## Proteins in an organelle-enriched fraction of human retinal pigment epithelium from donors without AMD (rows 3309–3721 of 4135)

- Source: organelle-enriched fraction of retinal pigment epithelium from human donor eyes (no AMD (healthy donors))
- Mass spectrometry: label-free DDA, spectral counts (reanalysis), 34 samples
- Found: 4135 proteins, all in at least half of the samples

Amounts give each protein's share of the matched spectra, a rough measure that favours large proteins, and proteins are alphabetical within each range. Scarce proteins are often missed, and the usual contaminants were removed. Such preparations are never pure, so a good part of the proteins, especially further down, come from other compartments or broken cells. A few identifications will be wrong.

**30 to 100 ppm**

| Gene name | Protein name | Known location |
| --- | --- | --- |
| AARSD1 | Alanyl-tRNA editing protein Aarsd1 | cytoplasm |
| ACVR1 | Activin receptor type-1 | membrane |
| ADCK5 | Uncharacterized aarF domain-containing protein kinase 5 | membrane |
| AHSA1 | Activator of 90 kDa heat shock protein ATPase homolog 1 | cytoplasm and cytosol |
| AKT1S1 | Proline-rich AKT1 substrate 1 | cytoplasm and cytosol |
| ALG3 | Dol-P-Man:Man(5)GlcNAc(2)-PP-Dol alpha-1,3-mannosyltransferase | endoplasmic reticulum |
| ANTKMT | Adenine nucleotide translocase lysine N-methyltransferase | mitochondrion |
| APCS | Serum amyloid P-component | secreted |
| APRT | Adenine phosphoribosyltransferase | cytoplasm |
| ASL | Argininosuccinate lyase |  |
| ASMTL | Probable bifunctional dTTP/UTP pyrophosphatase/methyltransferase protein |  |
| ATG3 | Ubiquitin-like-conjugating enzyme ATG3 | cytoplasm |
| ATP1A2 | Sodium/potassium-transporting ATPase subunit alpha-2 | membrane and cell membrane |
| ATXN2L | Ataxin-2-like protein | membrane and cytoplasm |
| B3GALT6 | Beta-1,3-galactosyltransferase 6 | Golgi |
| BABAM1 | BRISC and BRCA1-A complex member 1 | cytoplasm and nucleus |
| BAX | Apoptosis regulator BAX | mitochondrion and cytoplasm |
| BBS2 | BBSome complex member BBS2 | cell projection and cilium membrane |
| BCR | Breakpoint cluster region protein | postsynaptic density and cell projection |
| BLVRA | Biliverdin reductase A | cytoplasm and cytosol |
| BRI3 | Membrane protein BRI3 | lysosome and cytoplasm |
| BRK1 | Protein BRICK1 | cytoplasm and cytoskeleton |
| C18orf32 | UPF0729 protein C18orf32 | endoplasmic reticulum and lipid droplet |
| C8orf82 | UPF0598 protein C8orf82 |  |
| CACNA2D1 | Voltage-dependent calcium channel subunit alpha-2/delta-1 | membrane and cell membrane |
| CADM1 | Cell adhesion molecule 1 | cell membrane and synapse |
| CALD1 | Caldesmon | cytoplasm and cytoskeleton |
| CD200 | OX-2 membrane glycoprotein | cell membrane |
| CDC42SE2 | CDC42 small effector protein 2 | cytoplasm and cytoskeleton |
| CERT1 | Ceramide transfer protein | cytoplasm and Golgi |
| CHMP1A | Charged multivesicular body protein 1a | cytoplasm and endosome membrane |
| CLCN5 | H(+)/Cl(-) exchange transporter 5 | Golgi and endosome membrane |
| CLN5 | Bis(monoacylglycero)phosphate synthase CLN5 | lysosome and membrane |
| CNN2 | Calponin-2 |  |
| COG6 | Conserved oligomeric Golgi complex subunit 6 | Golgi |
| COX11 | Cytochrome c oxidase assembly protein COX11, mitochondrial | mitochondrion |
| CRB3 | Protein crumbs homolog 3 | apical cell membrane and cell junction |
| CTSF | Cathepsin F | lysosome |
| CUTA | Protein CutA |  |
| DDO | D-aspartate oxidase | peroxisome and cytoplasm |
| DHX32 | Putative pre-mRNA-splicing factor ATP-dependent RNA helicase DHX32 | nucleus and mitochondrion |
| DICER1 | Endoribonuclease Dicer | cytoplasm and perinuclear region |
| DNAJB6 | DnaJ homolog subfamily B member 6 | cytoplasm and perinuclear region |
| DNPEP | Aspartyl aminopeptidase | cytoplasm |
| DOLPP1 | Dolichyldiphosphatase 1 | endoplasmic reticulum |
| DPAGT1 | UDP-N-acetylglucosamine--dolichyl-phosphate N-acetylglucosaminephosphotransferase | endoplasmic reticulum |
| DPY30 | Protein dpy-30 homolog | nucleus and Golgi |
| DUSP3 | Dual specificity protein phosphatase 3 | nucleus and cytoplasm |
| DYNC1I2 | Cytoplasmic dynein 1 intermediate chain 2 | cytoplasm and cytoskeleton |
| EDEM3 | ER degradation-enhancing alpha-mannosidase-like protein 3 | endoplasmic reticulum |
| EEA1 | Early endosome antigen 1 | cytoplasm and early endosome membrane |
| EIF1 | Eukaryotic translation initiation factor 1 | cytoplasm |
| EIF4A3 | Eukaryotic initiation factor 4A-III | nucleus and cytoplasm |
| EIF4E | Eukaryotic translation initiation factor 4E | cytoplasm and p-body |
| EIPR1 | EARP and GARP complex-interacting protein 1 | Golgi |
| ELP3 | Elongator complex protein 3 | cytoplasm and nucleus |
| EPHA2 | Ephrin type-A receptor 2 | cell membrane and cell projection |
| ETHE1 | Persulfide dioxygenase ETHE1, mitochondrial | cytoplasm and nucleus |
| EXOC5 | Exocyst complex component 5 | cytoplasm and midbody |
| EXOC7 | Exocyst complex component 7 | cytoplasm and cytosol |
| EXTL3 | Exostosin-like 3 | endoplasmic reticulum and Golgi |
| FAM20B | Glycosaminoglycan xylosylkinase | Golgi |
| FAM210A | Protein FAM210A | membrane and mitochondrion |
| FAM98A | Protein FAM98A |  |
| FGFR2 | Fibroblast growth factor receptor 2 | cell membrane and Golgi |
| FIBP | Acidic fibroblast growth factor intracellular-binding protein | nucleus and endomembrane system |
| FMNL2 | Formin-like protein 2 | cytoplasm |
| GCA | Grancalcin | cytoplasm and cytoplasmic granule membrane |
| GET4 | Golgi to ER traffic protein 4 homolog | cytoplasm and cytosol |
| GFER | FAD-linked sulfhydryl oxidase ALR | mitochondrion and cytoplasm |
| GFUS | GDP-L-fucose synthase |  |
| GMFB | Glia maturation factor beta |  |
| GNG2 | Guanine nucleotide-binding protein G(I)/G(S)/G(O) subunit gamma-2 | cell membrane |
| GOLPH3L | Golgi phosphoprotein 3-like | Golgi |
| GPM6B | Neuronal membrane glycoprotein M6-b | cell membrane |
| GRB2 | Growth factor receptor-bound protein 2 | nucleus and cytoplasm |
| GRTP1 | Growth hormone-regulated TBC protein 1 |  |
| GSTA1 | Glutathione S-transferase A1 | cytoplasm |
| HAX1 | HCLS1-associated protein X-1 | mitochondrion and endoplasmic reticulum |
| HDAC11 | Histone deacetylase 11 | nucleus |
| HDHD2 | Haloacid dehalogenase-like hydrolase domain-containing protein 2 |  |
| HEATR5A | HEAT repeat-containing protein 5A |  |
| HEATR5B | HEAT repeat-containing protein 5B | cytoplasm and perinuclear region |
| HEBP1 | Heme-binding protein 1 | cytoplasm |
| HMGA1 | High mobility group protein HMG-I/HMG-Y | nucleus and chromosome |
| HOMER1 | Homer protein homolog 1 | cytoplasm and postsynaptic density |
| HOOK3 | Protein Hook homolog 3 | cytoplasm and cytoskeleton |
| HSPA2 | Heat shock-related 70 kDa protein 2 | cytoplasm and cytoskeleton |
| INPP5A | Inositol polyphosphate-5-phosphatase A | cell membrane and cell projection |
| ITFG1 | T-cell immunomodulatory protein | secreted and membrane |
| KCNAB2 | Voltage-gated potassium channel subunit beta-2 | cytoplasm and membrane |
| KCTD2 | BTB/POZ domain-containing protein KCTD2 |  |
| KIF21A | Kinesin-like protein KIF21A | cytoplasm and cytoskeleton |
| KNG1 | Kininogen-1 | secreted and extracellular space |
| KPNA6 | Importin subunit alpha-7 |  |
| LDLR | Low-density lipoprotein receptor | cell membrane and membrane |
| LSM2 | U6 snRNA-associated Sm-like protein LSm2 | nucleus |
| MAGED2 | Melanoma-associated antigen D2 |  |
| MAL2 | Protein MAL2 | cell membrane and apical cell membrane |
| MARK2 | Serine/threonine-protein kinase MARK2 | cell membrane and cytoplasm |
| METAP2 | Methionine aminopeptidase 2 | cytoplasm |
| MFSD10 | Major facilitator superfamily domain-containing protein 10 | nucleus and cell membrane |
| MGLL | Monoglyceride lipase | cytoplasm and cytosol |
| MGP | Matrix Gla protein | secreted |
| MICOS10 | MICOS complex subunit MIC10 | mitochondrion |
| MICU1 | Calcium uptake protein 1, mitochondrial | mitochondrion |
| MIPEP | Mitochondrial intermediate peptidase | mitochondrion |
| MMP14 | Matrix metalloproteinase-14 | cell membrane and melanosome |
| MOSPD1 | Motile sperm domain-containing protein 1 | endoplasmic reticulum and Golgi |
| MPC1 | Mitochondrial pyruvate carrier 1 | mitochondrion |
| MRAS | Ras-related protein M-Ras | cell membrane |
| MRPL20 | Large ribosomal subunit protein bL20m | mitochondrion |
| MRPL43 | Large ribosomal subunit protein mL43 | mitochondrion |
| MRPS14 | Small ribosomal subunit protein uS14m | mitochondrion |
| MRPS18A | Large ribosomal subunit protein mL66 | mitochondrion |
| MRPS18C | Small ribosomal subunit protein bS18m | mitochondrion |
| MRPS6 | Small ribosomal subunit protein bS6m | mitochondrion |
| MTIF3 | Translation initiation factor IF-3, mitochondrial | mitochondrion |
| MTRES1 | Mitochondrial transcription rescue factor 1 | mitochondrion |
| MYADM | Myeloid-associated differentiation marker | membrane |
| MYEF2 | Myelin expression factor 2 | nucleus |
| MYO15A | Unconventional myosin-XV | cell projection and stereocilium |
| NDRG3 | Protein NDRG3 |  |
| NDUFC1 | NADH dehydrogenase [ubiquinone] 1 subunit C1, mitochondrial | mitochondrion |
| NF2 | Merlin | cell projection and filopodium membrane |
| NTRK2 | BDNF/NT-3 growth factors receptor | cell membrane and endosome membrane |
| NUDC | Nuclear migration protein nudC | cytoplasm and cytoskeleton |
| NUDT21 | Cleavage and polyadenylation specificity factor subunit 5 | nucleus and cytoplasm |
| NUP188 | Nucleoporin NUP188 | nucleus and nuclear pore complex |
| OGT | UDP-N-acetylglucosamine--peptide N-acetylglucosaminyltransferase 110 kDa subunit | nucleus and cytoplasm |
| OSTC | Oligosaccharyltransferase complex subunit OSTC | endoplasmic reticulum and membrane |
| P4HA2 | Prolyl 4-hydroxylase subunit alpha-2 | endoplasmic reticulum |
| PALS2 | Protein PALS2 | membrane |
| PCMTD1 | Protein-L-isoaspartate O-methyltransferase domain-containing protein 1 | cytoplasm and membrane |
| PDCD6 | Programmed cell death protein 6 | endoplasmic reticulum and cytoplasmic vesicle |
| PDK1 | [Pyruvate dehydrogenase (acetyl-transferring)] kinase isozyme 1, mitochondrial | mitochondrion |
| PEF1 | Peflin | cytoplasm and endoplasmic reticulum |
| PEX19 | Peroxisomal biogenesis factor 19 | cytoplasm and peroxisome |
| PFDN5 | Prefoldin subunit 5 | nucleus and cytoplasm |
| PHACTR4 | Phosphatase and actin regulator 4 | cytoplasm and cell projection |
| PHKA2 | Phosphorylase b kinase regulatory subunit alpha, liver isoform | cell membrane |
| PIGM | GPI alpha-1,4-mannosyltransferase I, catalytic subunit | endoplasmic reticulum |
| PIGU | GPI-anchor transamidase component PIGU | endoplasmic reticulum |
| PISD | Phosphatidylserine decarboxylase proenzyme, mitochondrial | mitochondrion and cytoplasm |
| PLEKHA5 | Pleckstrin homology domain-containing family A member 5 | cytoplasm |
| PLEKHO2 | Pleckstrin homology domain-containing family O member 2 |  |
| PLLP | Plasmolipin | cell membrane and myelin membrane |
| PLPPR2 | Phospholipid phosphatase-related protein type 2 | membrane |
| PNKD | Probable thioesterase PNKD | cell membrane and mitochondrion |
| PNN | Pinin | nucleus and cell junction |
| PNPLA4 | Patatin-like phospholipase domain-containing protein 4 | mitochondrion |
| PPP1CC | Serine/threonine-protein phosphatase PP1-gamma catalytic subunit | cytoplasm and nucleus |
| PPP1R21 | Protein phosphatase 1 regulatory subunit 21 | early endosome |
| PPP1R9B | Neurabin-2 | cytoplasm and cytoskeleton |
| PRNP | Major prion protein | cell membrane and Golgi |
| PROK2 | Prokineticin-2 | secreted |
| PRPF40A | Pre-mRNA-processing factor 40 homolog A | nucleus |
| PRPF6 | Pre-mRNA-processing factor 6 | nucleus and nucleoplasm |
| PRPS2 | Ribose-phosphate pyrophosphokinase 2 |  |
| PSMD10 | 26S proteasome non-ATPase regulatory subunit 10 | cytoplasm and nucleus |
| PSME2 | Proteasome activator complex subunit 2 |  |
| PTPRG | Receptor-type tyrosine-protein phosphatase gamma | membrane |
| PTTG1IP | Pituitary tumor-transforming gene 1 protein-interacting protein | membrane and cytoplasm |
| PUS1 | Pseudouridylate synthase 1 homolog | mitochondrion and nucleus |
| PWWP4 | Putative PWWP domain-containing DNA repair factor 4 |  |
| PYM1 | Partner of Y14 and mago | cytoplasm and nucleus |
| RAB13 | Ras-related protein Rab-13 | cell membrane and cytoplasmic vesicle membrane |
| RAB31 | Ras-related protein Rab-31 | Golgi and early endosome |
| RAB34 | Ras-related protein Rab-34 | cytoplasm and Golgi |
| RABEP1 | Rab GTPase-binding effector protein 1 | cytoplasm and early endosome |
| RANBP9 | Ran-binding protein 9 | cytoplasm and nucleus |
| RAP2A | Ras-related protein Rap-2a | midbody and cell projection |
| RASSF2 | Ras association domain-containing protein 2 | nucleus and cytoplasm |
| RASSF8 | Ras association domain-containing protein 8 |  |
| RBBP4 | Histone-binding protein RBBP4 | nucleus and chromosome |
| RCE1 | CAAX prenyl protease 2 | endoplasmic reticulum |
| RHBDD3 | Rhomboid domain-containing protein 3 | membrane |
| RICTOR | Rapamycin-insensitive companion of mTOR | cell membrane and endoplasmic reticulum |
| RILP | Rab-interacting lysosomal protein | late endosome membrane and lysosome |
| RNF114 | E3 ubiquitin-protein ligase RNF114 | cytoplasm and nucleus |
| RNF167 | E3 ubiquitin-protein ligase RNF167 | lysosome and endosome membrane |
| RNF214 | RING finger protein 214 |  |
| ROMO1 | Reactive oxygen species modulator 1 | mitochondrion |
| RPL26L1 | Ribosomal protein uL24-like |  |
| RPS6KA3 | Ribosomal protein S6 kinase alpha-3 | nucleus and cytoplasm |
| RTN1 | Reticulon-1 | endoplasmic reticulum and Golgi |
| S100A10 | Protein S100-A10 |  |
| SBDS | Ribosome maturation protein SBDS | cytoplasm and nucleus |
| SCO2 | Protein SCO2 homolog, mitochondrial | mitochondrion |
| SELENOS | Selenoprotein S | endoplasmic reticulum and cytoplasm |
| SEPTIN11 | Septin-11 | cytoplasm and cytoskeleton |
| SFT2D3 | Vesicle transport protein SFT2C | membrane |
| SIRT3 | NAD-dependent protein deacetylase sirtuin-3, mitochondrial | mitochondrion |
| SLC19A1 | Reduced folate transporter | cell membrane and apical cell membrane |
| SLC24A1 | Sodium/potassium/calcium exchanger 1 | cell membrane |
| SLC25A23 | Mitochondrial adenyl nucleotide antiporter SLC25A23 | mitochondrion |
| SLC25A32 | Solute carrier family 25 member 32 | mitochondrion |
| SLC26A4 | Pendrin | cell membrane and apical cell membrane |
| SLC35D1 | Nucleotide sugar transporter SLC35D1 | endoplasmic reticulum |
| SLC48A1 | Heme transporter HRG1 | endosome membrane and lysosome |
| SLTM | SAFB-like transcription modulator | nucleus |
| SMAD3 | Mothers against decapentaplegic homolog 3 | cytoplasm and nucleus |
| SMIM11 | Small integral membrane protein 11 | membrane |
| SNRPB | Small nuclear ribonucleoprotein-associated proteins B and B' | cytoplasm and cytosol |
| SNX9 | Sorting nexin-9 | cytoplasmic vesicle membrane and cell membrane |
| SRRM2 | Serine/arginine repetitive matrix protein 2 | nucleus |
| SRSF7 | Serine/arginine-rich splicing factor 7 | nucleus and cytoplasm |
| STAU2 | Double-stranded RNA-binding protein Staufen homolog 2 | cytoplasm and nucleus |
| STRN3 | Striatin-3 | cytoplasm and membrane |
| SUGCT | Succinyl-CoA:glutarate CoA-transferase | mitochondrion |
| SUN2 | SUN domain-containing protein 2 | nucleus and endosome membrane |
| SWAP70 | Switch-associated protein 70 | cytoplasm and cell membrane |
| TAB1 | TGF-beta-activated kinase 1 and MAP3K7-binding protein 1 | cytoplasm and cytosol |
| TBC1D10B | TBC1 domain family member 10B | cytoplasm and cell membrane |
| TFPI2 | Tissue factor pathway inhibitor 2 | secreted |
| TK2 | Thymidine kinase 2, mitochondrial | mitochondrion |
| TMCO3 | Transmembrane and coiled-coil domain-containing protein 3 | membrane |
| TMED8 | Protein TMED8 |  |
| TMEM128 | Transmembrane protein 128 | membrane |
| TMEM201 | Transmembrane protein 201 | nucleus and cytoplasm |
| TMEM267 | Transmembrane protein 267 | membrane |
| TMEM53 | Transmembrane protein 53 | nucleus |
| TMF1 | TATA element modulatory factor | cytoplasm and nucleus |
| TMPO | Lamina-associated polypeptide 2, isoforms beta/gamma | nucleus and cytoplasm |
| TMTC4 | Protein O-mannosyl-transferase TMTC4 | membrane and endoplasmic reticulum |
| TNKS1BP1 | 182 kDa tankyrase-1-binding protein | nucleus and cytoplasm |
| TOMM20 | Mitochondrial import receptor subunit TOM20 homolog | mitochondrion |
| TOR1B | Torsin-1B | endoplasmic reticulum and nucleus |
| TOR3A | Torsin-3A | cytoplasm and endoplasmic reticulum |
| TRA2B | Transformer-2 protein homolog beta | nucleus |
| TRAPPC2 | Trafficking protein particle complex subunit 2 | cytoplasm and perinuclear region |
| TRDN | Triadin | cell membrane and sarcoplasmic reticulum membrane |
| TRIM26 | Tripartite motif-containing protein 26 | cytoplasm and nucleus |
| TRIM36 | E3 ubiquitin-protein ligase TRIM36 | cytoplasm and cytoplasmic vesicle |
| TSC22D4 | TSC22 domain family protein 4 | nucleus and cytoplasm |
| TSPAN8 | Tetraspanin-8 | cell membrane |
| TTC38 | Tetratricopeptide repeat protein 38 |  |
| TUB | Tubby protein homolog | cytoplasm and nucleus |
| TXN2 | Thioredoxin, mitochondrial | mitochondrion |
| TYW1 | S-adenosyl-L-methionine-dependent tRNA 4-demethylwyosine synthase TYW1 |  |
| U2AF2 | Splicing factor U2AF 65 kDa subunit | nucleus |
| UBE3C | Ubiquitin-protein ligase E3C |  |
| UFC1 | Ubiquitin-fold modifier-conjugating enzyme 1 |  |
| UFM1 | Ubiquitin-fold modifier 1 | nucleus and cytoplasm |
| UNC45A | Protein unc-45 homolog A | cytoplasm and perinuclear region |
| UNK | RING finger protein unkempt homolog | cytoplasm |
| USP10 | Ubiquitin carboxyl-terminal hydrolase 10 | cytoplasm and nucleus |
| USP7 | Ubiquitin carboxyl-terminal hydrolase 7 | nucleus and cytoplasm |
| VKORC1 | Vitamin K epoxide reductase complex subunit 1 | endoplasmic reticulum |
| VPS25 | Vacuolar protein-sorting-associated protein 25 | cytoplasm and endosome membrane |
| WASF3 | Actin-binding protein WASF3 | cytoplasm and cytoskeleton |
| WASH2P | WAS protein family homolog 2 | early endosome membrane and recycling endosome membrane |
| WWC1 | Protein KIBRA | cytoplasm and perinuclear region |
| WWTR1 | WW domain-containing transcription regulator protein 1 | nucleus and cytoplasm |
| XPNPEP3 | Xaa-Pro aminopeptidase 3 | mitochondrion and cytoplasm |
| YTHDF2 | YTH domain-containing family protein 2 | cytoplasm and cytosol |
| ZNRF2 | E3 ubiquitin-protein ligase ZNRF2 | endosome membrane and lysosome |

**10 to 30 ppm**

| Gene name | Protein | Known location |
| --- | --- | --- |
| ABCD4 | Lysosomal cobalamin transporter ABCD4 | endoplasmic reticulum and lysosome |
| ACYP2 | Acylphosphatase-2 |  |
| AGPAT2 | 1-acyl-sn-glycerol-3-phosphate acyltransferase beta | endoplasmic reticulum |
| ALDH16A1 | Aldehyde dehydrogenase family 16 member A1 |  |
| ANP32B | Acidic leucine-rich nuclear phosphoprotein 32 family member B | nucleus and cytoplasm |
| APOA4 | Apolipoprotein A-IV | secreted |
| ARHGAP21 | Rho GTPase-activating protein 21 | Golgi and cell junction |
| ARHGAP44 | Rho GTPase-activating protein 44 | cell projection and dendritic spine |
| ARL2 | ADP-ribosylation factor-like protein 2 | mitochondrion and cytoplasm |
| ARLN | Sarcoplasmic/endoplasmic reticulum calcium ATPase regulator ARLN | endoplasmic reticulum |
| ARMCX2 | Armadillo repeat-containing X-linked protein 2 | mitochondrion |
| ARPC1A | Actin-related protein 2/3 complex subunit 1A | cytoplasm and cytoskeleton |
| ASCC1 | Activating signal cointegrator 1 complex subunit 1 | nucleus |
| ATG5 | Autophagy protein 5 | cytoplasm and preautophagosomal structure membrane |
| ATP13A4 | Probable cation-transporting ATPase 13A4 | early endosome membrane and late endosome membrane |
| ATRAID | All-trans retinoic acid-induced differentiation factor | nucleus and cell membrane |
| AZGP1 | Zinc-alpha-2-glycoprotein | secreted |
| B3GLCT | Beta-1,3-glucosyltransferase | endoplasmic reticulum |
| B3GNT2 | N-acetyllactosaminide beta-1,3-N-acetylglucosaminyltransferase 2 | Golgi |
| B4GAT1 | Beta-1,4-glucuronyltransferase 1 | Golgi |
| BABAM2 | BRISC and BRCA1-A complex member 2 | cytoplasm and nucleus |
| BCAS2 | Pre-mRNA-splicing factor SPF27 | nucleus and nucleolus |
| BET1L | BET1-like protein | Golgi |
| BRIX1 | Ribosome biogenesis protein BRX1 homolog | nucleus and nucleolus |
| BTN3A1 | Butyrophilin subfamily 3 member A1 | cell membrane |
| C1orf198 | Uncharacterized protein C1orf198 | cytoplasm |
| C1orf226 | Uncharacterized protein C1orf226 |  |
| CD14 | Monocyte differentiation antigen CD14 | cell membrane and secreted |
| CD2AP | CD2-associated protein | cytoplasm and cytoskeleton |
| CD44 | CD44 antigen | cell membrane and cell projection |
| CEP164 | Centrosomal protein of 164 kDa | cytoplasm and cytoskeleton |
| CEP78 | Centrosomal protein of 78 kDa | cytoplasm and cytoskeleton |
| CERS5 | Ceramide synthase 5 | endoplasmic reticulum |
| CHCHD10 | Coiled-coil-helix-coiled-coil-helix domain-containing protein 10, mitochondrial | mitochondrion |
| CLUH | Clustered mitochondria protein homolog | cytoplasm and cytoplasmic granule |
| CMC2 | COX assembly mitochondrial protein 2 homolog | mitochondrion |
| CNTN3 | Contactin-3 | cell membrane |
| COMMD7 | COMM domain-containing protein 7 | cytoplasmic vesicle |
| CUL1 | Cullin-1 |  |
| DCAF8 | DDB1- and CUL4-associated factor 8 | nucleus and cytoplasm |
| DCLRE1A | DNA cross-link repair 1A protein | nucleus |
| DCTD | Deoxycytidylate deaminase |  |
| DDHD2 | Triacylglycerol hydrolase DDHD2 | cytoplasm and cytosol |
| DDX46 | Probable ATP-dependent RNA helicase DDX46 | nucleus and cajal body |
| DNAJB2 | DnaJ homolog subfamily B member 2 | cytoplasm and nucleus |
| DNAJC30 | DnaJ homolog subfamily C member 30, mitochondrial | mitochondrion |
| DST | Dystonin | cytoplasm and cytoskeleton |
| EIF3J | Eukaryotic translation initiation factor 3 subunit J | cytoplasm |
| EIF4G3 | Eukaryotic translation initiation factor 4 gamma 3 |  |
| EIF5 | Eukaryotic translation initiation factor 5 | cytoplasm |
| ENDOG | Endonuclease G, mitochondrial | mitochondrion |
| EPM2AIP1 | EPM2A-interacting protein 1 | endoplasmic reticulum |
| EVL | Ena/VASP-like protein | cytoplasm and cytoskeleton |
| EXOC1 | Exocyst complex component 1 | midbody and midbody ring |
| FAM174B | Membrane protein FAM174B | cell membrane and Golgi |
| FAM210B | Protein FAM210B, mitochondrial | mitochondrion |
| FAU | Ubiquitin-like FUBI-ribosomal protein eS30 fusion protein | cytoplasm and nucleus |
| FDXR | NADPH:adrenodoxin oxidoreductase, mitochondrial | mitochondrion |
| FKBP1A | Peptidyl-prolyl cis-trans isomerase FKBP1A | cytoplasm and cytosol |
| GALK2 | N-acetylgalactosamine kinase |  |
| GAMT | Guanidinoacetate N-methyltransferase |  |
| GGH | Gamma-glutamyl hydrolase | secreted and extracellular space |
| GLMP | Glycosylated lysosomal membrane protein | lysosome |
| GMPPA | Mannose-1-phosphate guanylyltransferase regulatory subunit alpha | cytoplasm |
| GMPPB | Mannose-1-phosphate guanylyltransferase catalytic subunit beta | cytoplasm |
| H2AC7 | Histone H2A type 1-D | nucleus and chromosome |
| HBS1L | HBS1-like protein | cytoplasm |
| IFI30 | Gamma-interferon-inducible lysosomal thiol reductase | secreted and lysosome |
| IFITM3 | Interferon-induced transmembrane protein 3 | cell membrane and late endosome membrane |
| IFT172 | Intraflagellar transport protein 172 homolog | cell projection and cilium |
| IGLC2 | Immunoglobulin lambda constant 2 | secreted and cell membrane |
| ITPK1 | Inositol-tetrakisphosphate 1-kinase |  |
| JAK1 | Tyrosine-protein kinase JAK1 | endomembrane system |
| KIFBP | KIF-binding protein | cytoplasm and cytoskeleton |
| KXD1 | KxDL motif-containing protein 1 | lysosome |
| LPAR2 | Lysophosphatidic acid receptor 2 | cell surface and cell membrane |
| LRGUK | Leucine-rich repeat and guanylate kinase domain-containing protein | cytoplasmic vesicle and secretory vesicle |
| LRP11 | Low-density lipoprotein receptor-related protein 11 | membrane |
| LSM3 | U6 snRNA-associated Sm-like protein LSm3 | nucleus |
| LYST | Lysosomal-trafficking regulator | cytoplasm |
| MAN2C1 | Alpha-mannosidase 2C1 | cytoplasm |
| MAP2K3 | Dual specificity mitogen-activated protein kinase kinase 3 |  |
| MAP3K19 | Mitogen-activated protein kinase kinase kinase 19 |  |
| MARCKSL1 | MARCKS-related protein | cytoplasm and cytoskeleton |
| MFSD5 | Molybdate-anion transporter | cell membrane |
| MPV17L2 | Mpv17-like protein 2 | membrane and mitochondrion |
| MRS2 | Magnesium transporter MRS2 homolog, mitochondrial | mitochondrion |
| MTFR1L | Mitochondrial fission regulator 1-like | mitochondrion |
| MYG1 | MYG1 exonuclease | nucleus and nucleoplasm |
| MYOM2 | Myomesin-2 | cytoplasm and myofibril |
| NAA25 | N-alpha-acetyltransferase 25, NatB auxiliary subunit | cytoplasm |
| NADSYN1 | Glutamine-dependent NAD(+) synthetase |  |
| NCALD | Neurocalcin-delta |  |
| NEK5 | Serine/threonine-protein kinase Nek5 | cell projection and cilium |
| NGFR | Tumor necrosis factor receptor superfamily member 16 | cell membrane and cytoplasm |
| NKIRAS2 | NF-kappa-B inhibitor-interacting Ras-like protein 2 | cytoplasm |
| NME6 | Nucleoside diphosphate kinase 6 |  |
| NTMT1 | N-terminal Xaa-Pro-Lys N-methyltransferase 1 | nucleus |
| NUP107 | Nuclear pore complex protein Nup107 | nucleus and nuclear pore complex |
| NUP88 | Nuclear pore complex protein Nup88 | nucleus and nuclear pore complex |
| PALM2AKAP2 | PALM2-AKAP2 fusion protein | apical cell membrane |
| PCDH11Y | Protocadherin-11 Y-linked | cell membrane |
| PCYT1A | Choline-phosphate cytidylyltransferase A | cytoplasm and cytosol |
| PPP3CA | Protein phosphatase 3 catalytic subunit alpha | cytoplasm and cell membrane |
| PRUNE1 | Exopolyphosphatase PRUNE1 | cytoplasm and nucleus |
| PSMB9 | Proteasome subunit beta type-9 | cytoplasm and nucleus |
| PTAR1 | Protein prenyltransferase alpha subunit repeat-containing protein 1 |  |
| PTPN2 | Tyrosine-protein phosphatase non-receptor type 2 | endoplasmic reticulum and nucleus |
| PTRHD1 | Putative peptidyl-tRNA hydrolase PTRHD1 |  |
| QSER1 | Glutamine and serine-rich protein 1 | chromosome |
| RAB43 | Ras-related protein Rab-43 | cytoplasmic vesicle and phagosome |
| RAB8B | Ras-related protein Rab-8B | cell membrane and cytoplasmic vesicle |
| RABGEF1 | Rab5 GDP/GTP exchange factor | cytoplasm and early endosome |
| RANBP1 | Ran-specific GTPase-activating protein |  |
| RBM12 | RNA-binding protein 12 | nucleus |
| RHOC | Rho-related GTP-binding protein RhoC | cell membrane and cleavage furrow |
| RIPK1 | Receptor-interacting serine/threonine-protein kinase 1 | cytoplasm and cell membrane |
| RPL34 | Large ribosomal subunit protein eL34 | cytoplasm and cytosol |
| RUNDC1 | RUN domain-containing protein 1 |  |
| SAA2 | Serum amyloid A-2 protein | secreted |
| SETD3 | Actin-histidine N-methyltransferase | cytoplasm and nucleus |
| SHISA4 | Protein shisa-4 | membrane |
| SHTN1 | Shootin-1 | perikaryon and cell projection |
| SIDT2 | SID1 transmembrane family member 2 | lysosome and cell membrane |
| SLC25A16 | Solute carrier family 25 member 16 | mitochondrion |
| SLC25A51 | Mitochondrial nicotinamide adenine dinucleotide transporter SLC25A51 | mitochondrion |
| SLC26A1 | Sulfate anion transporter 1 | cell membrane and basolateral cell membrane |
| SMARCC2 | SWI/SNF complex subunit SMARCC2 | nucleus |
| SMC1A | Structural maintenance of chromosomes protein 1A | nucleus and chromosome |
| SNRPE | Small nuclear ribonucleoprotein E | cytoplasm and cytosol |
| SNRPF | Small nuclear ribonucleoprotein F | cytoplasm and cytosol |
| SNX8 | Sorting nexin-8 | early endosome membrane |
| SRI | Sorcin | cytoplasm and sarcoplasmic reticulum membrane |
| SUGP2 | SURP and G-patch domain-containing protein 2 | nucleus |
| SYP | Synaptophysin | cytoplasmic vesicle and secretory vesicle |
| TANGO2 | Transport and Golgi organization protein 2 homolog | cytoplasm and mitochondrion |
| TBC1D2B | TBC1 domain family member 2B | early endosome |
| TCF25 | Ribosome quality control complex subunit TCF25 | nucleus and cytoplasm |
| THOP1 | Thimet oligopeptidase | cytoplasm |
| THY1 | Thy-1 membrane glycoprotein | cell membrane |
| TLR9 | Toll-like receptor 9 | endoplasmic reticulum and early endosome membrane |
| TMA7 | Translation machinery-associated protein 7 |  |
| TMBIM1 | Protein lifeguard 3 | membrane and lysosome |
| TMEM161A | Transmembrane protein 161A | membrane |
| TMEM19 | Transmembrane protein 19 | membrane |
| TMEM248 | Transmembrane protein 248 | membrane |
| TMEM41A | Transmembrane protein 41A | membrane |
| TMEM50A | Transmembrane protein 50A | membrane |
| TOMM7 | Mitochondrial import receptor subunit TOM7 homolog | mitochondrion |
| TPST2 | Protein-tyrosine sulfotransferase 2 | Golgi |
| TWF1 | Twinfilin-1 | cytoplasm and cytoskeleton |
| VPS8 | Vacuolar protein sorting-associated protein 8 homolog | early endosome |
| WDR20 | WD repeat-containing protein 20 | cytoplasm and nucleus |
| WDR73 | Integrator complex assembly factor WDR73 | cytoplasm and cytoskeleton |
| ZNG1A | Zinc-regulated GTPase metalloprotein activator 1A | nucleus |
| ZYX | Zyxin | cytoplasm and cytoskeleton |